# atpH, ATP synthase subunit delta in Proteus mirabilis [B4F0E4]

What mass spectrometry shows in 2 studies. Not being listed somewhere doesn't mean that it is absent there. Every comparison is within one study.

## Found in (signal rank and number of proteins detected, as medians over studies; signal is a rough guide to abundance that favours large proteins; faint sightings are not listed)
biofilm (Proteus mirabilis with Escherichia coli)  no. 440 of 5300 (1 study)
biofilm (Proteus mirabilis with Escherichia coli with Enterococcus faecalis)  no. 480 of 5700 (1 study)
cultured cells  no. 260 of 1700 (1 study)
biofilm (Proteus mirabilis with Enterococcus faecalis)  no. 500 of 5000 (1 study)